E3 ubiquitin-protein transferase MAEA (Maea) in Rattus norvegicus

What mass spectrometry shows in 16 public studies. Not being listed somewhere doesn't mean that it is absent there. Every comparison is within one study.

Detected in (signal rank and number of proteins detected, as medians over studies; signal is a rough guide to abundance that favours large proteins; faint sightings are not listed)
- spinal cord	#2100 of 5500 (2 studies, 1400 to 2900)
- INS-1 832/13 cells	#1700 of 3200 (1 study)
- oligodendrocyte precursor cells	#1900 of 3400 (1 study)
- NR8383 cells	#3200 of 6000 (1 study)
- hippocampus	#4000 of 8500 (2 studies, 3700 to 4200)
- frontal cortex	#3300 of 5800 (2 studies, 2600 to 4100)
- bone marrow mesenchymal stromal cells	#3800 of 7300 (1 study)
- primitive heart tube	#3800 of 7100 (1 study)
- heart primordium	#4100 of 7200 (1 study)
- heart	#4000 of 6700 (1 study)
- testis	#3700 of 5600 (1 study)
- cardiomyocytes	#3700 of 5500 (1 study)
- INS-1E cells	#5400 of 10000 (1 study)

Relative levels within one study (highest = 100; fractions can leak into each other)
- fractions of INS-1E cells: cytoplasm 100, whole 52, membranes 34, nucleus 27

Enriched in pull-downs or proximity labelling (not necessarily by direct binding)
- anti-AKAP2 immunoprecipitations from primary rat cardiac fibroblasts | AKAP2 immunoprecipitation vs control IgG | quantified only in AKAP2 IP (n=3)

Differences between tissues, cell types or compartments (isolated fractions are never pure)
- Rattus norvegicus INS-1E cells | membrane fraction vs total lysate | 1.9x lower (n=3)